Cpsf7 (Cleavage and polyadenylation specificity factor subunit 7) in Mus musculus (entries 1 to 169 of 339)

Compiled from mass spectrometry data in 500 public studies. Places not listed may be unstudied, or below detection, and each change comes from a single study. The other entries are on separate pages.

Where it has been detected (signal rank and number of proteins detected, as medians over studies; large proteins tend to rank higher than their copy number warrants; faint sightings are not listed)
dentate gyrus granule cell layer: rank 350 of 3700 (1 study)
lung adenocarcinoma cells: rank 520 of 5500 (1 study)
intestinal epithelial cells: rank 640 of 7300 (1 study)
forebrain excitatory neurons: rank 600 of 4700 (1 study)
induced regulatory T cells: rank 580 of 3800 (1 study)
cancer-associated fibroblasts: rank 710 of 5500 (1 study)
hippocampal CA pyramidal cell layer: rank 660 of 3800 (1 study)
midbrain: rank 810 of 5100 (1 study)
C2C12 myotubes: rank 870 of 5400 (2 studies, 600 to 1100)
immortalized macrophages: rank 840 of 4900 (1 study)
blood myeloid cells: rank 940 of 6000 (1 study)
inhibitory forebrain neurons: rank 800 of 3800 (1 study)
mIMCD-3 cells: rank 930 of 5100 (2 studies, 800 to 1100)
hepatoma cells: rank 1300 of 8600 (1 study)
embryonic cerebral cortex: rank 1100 of 6200 (2 studies, 900 to 1300)
rod photoreceptors: rank 460 of 1100 (1 study)
γδT17 cells: rank 1100 of 6100 (1 study)
MutuDC cells: rank 1200 of 6400 (1 study)
orthotopic ovarian tumor: rank 470 of 930 (1 study)
primary neurons: rank 1500 of 9200 (1 study)
muscle stem cells: rank 1200 of 5900 (2 studies, 1200 to 1300)
glomeruli: rank 1600 of 9700 (1 study)
MH22a cells: rank 1300 of 6300 (1 study)
pluripotent stem cells: rank 1400 of 7000 (1 study)
neural retina: rank 1300 of 6200 (2 studies)
kidney medullary cells: rank 1100 of 4200 (1 study)
MEF cells: rank 1200 of 5100 (1 study)
cerebellum: rank 1300 of 6000 (7 studies, 160 to 4000)
thymus: rank 1500 of 7900 (2 studies, 1500 to 1600)
spermatogonia: rank 1400 of 5900 (2 studies, 620 to 2100)
Neuro-2a cells: rank 1500 of 6900 (3 studies, 1400 to 2100)
retina: rank 1200 of 4400 (13 studies, middle half 870 to 1400)
testis: rank 1400 of 5900 (7 studies, 200 to 2500)
small cell lung cancer cells: rank 1400 of 5700 (1 study)
spinal cord macrophages: rank 1700 of 8400 (1 study)
neural progenitor cells: rank 1300 of 4600 (2 studies, 1300 to 1400)
bone marrow inflammatory monocytes: rank 1600 of 6700 (1 study)
microglia: rank 1500 of 5600 (10 studies, middle half 1100 to 1700)
retinal progenitor cells: rank 1400 of 4700 (1 study)
olfactory bulb: rank 1500 of 5200 (2 studies, 1100 to 1800)
pancreatic cancer organoids: rank 1500 of 5100 (1 study)
round spermatids: rank 1600 of 6100 (2 studies, 1500 to 1700)
LM3 cells: rank 1600 of 5800 (1 study)
alveolar type 2 cells: rank 1300 of 3700 (1 study)
cortical neurons: rank 1600 of 5500 (7 studies, 1000 to 3100)
naive CD4+ T cells: rank 1300 of 3800 (3 studies, 1100 to 2200)
sciatic nerve: rank 1800 of 7000 (3 studies, 1500 to 3100)
activated CD4+ T cells: rank 1500 of 4600 (2 studies, 1300 to 1700)
spermatocytes: rank 1800 of 7000 (1 study)
Pfa1 embryonic fibroblasts: rank 960 of 1900 (1 study)
frontal cortex: rank 1600 of 5400 (2 studies, 1300 to 1900)
B cells: rank 1700 of 6000 (3 studies, 1600 to 2900)
paw skin: rank 1900 of 6900 (2 studies, 1600 to 2100)
naive CD8+ T cells: rank 1500 of 4700 (2 studies, 1300 to 1800)
fibroblasts: rank 1800 of 6400 (2 studies, 1600 to 2000)
colon epithelium (Mus musculus with Citrobacter rodentium): rank 1800 of 6300 (1 study)
spinal cord stem cell cultures: rank 1600 of 4900 (1 study)
CGR8 cells: rank 1800 of 6000 (1 study)
activated B cells: rank 2000 of 7800 (2 studies, 2000 to 2100)
Ba/F3 cells: rank 1700 of 5300 (2 studies, 1400 to 2000)
cortical cultures: rank 1200 of 2700 (2 studies, 510 to 1900)
granulosa cells: rank 1300 of 3200 (1 study)
C2C12 cells: rank 1800 of 6100 (2 studies, 1700 to 2000)
glomerulus: rank 1700 of 5100 (4 studies, 1200 to 2500)
preCFU-E bone marrow progenitors: rank 1600 of 4400 (1 study)
tenocytes: rank 1900 of 6200 (1 study)
preMegE bone marrow progenitors: rank 1600 of 4200 (1 study)
kidney glomerulus: rank 2300 of 8800 (1 study)
CD4+ T cells: rank 2100 of 7100 (7 studies, 1300 to 2200)
cardiac outflow tract: rank 1900 of 6200 (1 study)
cortical neurons (Mus musculus with West Nile virus): rank 1700 of 4800 (1 study)
neocortex: rank 1800 of 5100 (1 study)
BMA3.1A7 cells: rank 1800 of 5500 (1 study)
posterior presomitic mesoderm: rank 2100 of 7400 (1 study)
spleen B cells: rank 1900 of 5900 (2 studies, 1700 to 2100)
mammary tumor cells: rank 1300 of 2800 (2 studies, 1200 to 1400)
ovary: rank 2100 of 6900 (2 studies, 1700 to 2400)
iKras PDAC cells: rank 1800 of 5100 (1 study)
blood progenitor cells: rank 2300 of 8300 (1 study)
marginal zone B cells: rank 1800 of 4900 (1 study)
splenic marginal zone B cells: rank 1800 of 4900 (1 study)
anterior presomitic mesoderm: rank 2200 of 7500 (1 study)
cortical cultures (Mus musculus with Human alphaherpesvirus 1): rank 1600 of 4100 (1 study)
bone marrow: rank 2200 of 7600 (2 studies)
blood basophils: rank 1500 of 3700 (1 study)
mast cells: rank 2100 of 6600 (1 study)
podocytes: rank 1900 of 5500 (2 studies, 1600 to 2200)
bone marrow-derived dendritic cells: rank 1500 of 3200 (1 study)
astrocytes: rank 2100 of 6800 (2 studies, 2000 to 2300)
spleen: rank 2200 of 7000 (10 studies, middle half 2000 to 2600)
striatum: rank 2100 of 6500 (5 studies, 910 to 4400)
head: rank 2000 of 5800 (1 study)
ML-1 cells: rank 2200 of 7000 (1 study)
cortical thymic epithelial cells: rank 1400 of 2900 (1 study)
J774A.1 cells: rank 2000 of 5900 (1 study)
neural stem cells: rank 1700 of 4000 (3 studies, 1000 to 1800)
T cells: rank 2100 of 6100 (3 studies, 1700 to 2100)
intestine: rank 2300 of 7600 (3 studies, 2100 to 3400)
somites: rank 2300 of 7500 (1 study)
KPK cells: rank 1600 of 3700 (1 study)
embryonic fibroblasts: rank 2000 of 5500 (23 studies, middle half 1500 to 2400)
Th17 cells: rank 2100 of 6000 (1 study)
pre-B cells: rank 1500 of 3000 (2 studies, 1000 to 2000)
pancreatic epithelial cells: rank 2000 of 5400 (1 study)
large intestine: rank 2400 of 7300 (1 study)
IMG microglial cells: rank 2400 of 7700 (2 studies, 2000 to 2900)
NIH-3T3 cells: rank 1900 of 4900 (7 studies, 1200 to 2300)
B16-F10 cells: rank 2400 of 7400 (1 study)
KP-1 cells: rank 1700 of 3600 (1 study)
cortical GFP-negative cells: rank 1700 of 3900 (2 studies, 1700 to 1800)
CD8+ T cells: rank 2300 of 6700 (12 studies, middle half 1900 to 2500)
LLC cells: rank 2100 of 5500 (1 study)
skin fibroblasts: rank 2100 of 5400 (1 study)
lineage-negative bone marrow cells: rank 1800 of 4000 (1 study)
pancreas: rank 2500 of 7400 (2 studies, 2000 to 3000)
primary myoblasts: rank 2100 of 5000 (2 studies, 2000 to 2200)
dorsal root ganglion: rank 2600 of 7900 (3 studies, 2400 to 2700)
AML12 cells: rank 1900 of 4100 (3 studies, 1700 to 2300)
embryo: rank 2200 of 5700 (1 study)
natural killer cells: rank 2000 of 4600 (2 studies, 1800 to 2200)
intestinal organoids: rank 2200 of 5300 (2 studies, 2100 to 2300)
neuroblastoma tumor: rank 2700 of 8200 (2 studies, 2200 to 3300)
gonadal adipose tissue: rank 2400 of 6400 (1 study)
peritoneal mast cells: rank 2100 of 4700 (1 study)
embryonic stem cells: rank 2200 of 5000 (23 studies, middle half 1600 to 2600)
peritoneal exudate cells: rank 2100 of 4700 (1 study)
thalamus: rank 2900 of 8800 (1 study)
peritoneal macrophages: rank 2600 of 6800 (1 study)
kidney tubules: rank 2400 of 6100 (2 studies, 2000 to 2800)
BV-2 cells: rank 2400 of 6200 (3 studies, 1700 to 3300)
tendon: rank 1900 of 3600 (1 study)
pancreatic islets: rank 2600 of 7200 (4 studies, 2400 to 3500)
colon: rank 2700 of 7500 (5 studies, 1900 to 3600)
dentate gyrus: rank 2200 of 4700 (1 study)
mini-oocytes: rank 2500 of 6000 (1 study)
liver endothelial cells: rank 2000 of 4100 (1 study)
stomach: rank 2800 of 7700 (3 studies, 2400 to 3800)
CLU177 cells: rank 2000 of 4100 (1 study)
forebrain: rank 2800 of 7600 (1 study)
spinal cord neural stem cells: rank 2400 of 5400 (1 study)
muscle satellite cells: rank 1700 of 2700 (1 study)
kidney: rank 2500 of 5900 (15 studies, middle half 2100 to 2900)
lung: rank 2600 of 6300 (14 studies, middle half 2200 to 3000)
hippocampal neurons: rank 2800 of 7300 (2 studies, 2400 to 3300)
Hepa 1-6 cells: rank 2600 of 6100 (2 studies, 2300 to 2900)
activated splenocytes: rank 2400 of 5000 (1 study)
cytotoxic T cells: rank 2700 of 6600 (5 studies, 2500 to 3000)
bone marrow pro/pre-B cells: rank 2200 of 4200 (1 study)
brain: rank 2600 of 6000 (28 studies, middle half 2000 to 3000)
sublingual gland: rank 2100 of 3900 (1 study)
lung tumor: rank 2400 of 5000 (2 studies, 1300 to 3600)
leukemia stem cells: rank 2700 of 6100 (2 studies, 2200 to 3100)
glomerular endothelial cells: rank 2200 of 4000 (1 study)
liver sinusoidal endothelial cells: rank 2800 of 6500 (1 study)
thoracic aorta: rank 3100 of 7900 (1 study)
subcutaneous white adipose tissue: rank 2900 of 7100 (2 studies, 2400 to 3400)
mesangial cells: rank 2100 of 3500 (1 study)
MIN6 cells: rank 2700 of 5600 (2 studies, 1800 to 3600)
Paneth cells: rank 2400 of 4600 (1 study)
bone marrow neutrophils: rank 2300 of 4000 (3 studies, 2000 to 2400)
bone marrow-derived macrophages: rank 2900 of 6300 (6 studies, 2100 to 3400)
epididymal white adipose tissue: rank 3000 of 6700 (2 studies, 2300 to 3600)
diaphragm: rank 2900 of 6100 (1 study)
submandibular gland: rank 2300 of 3900 (1 study)
reprogrammed hepatocytes: rank 2300 of 3800 (1 study)
distal colon: rank 2800 of 6000 (1 study)
cerebral cortex: rank 3000 of 6700 (8 studies, middle half 2300 to 3700)
heart: rank 2500 of 4700 (10 studies, middle half 2300 to 2700)
Paneth cells (Mus musculus with Salmonella enterica): rank 2500 of 4600 (1 study)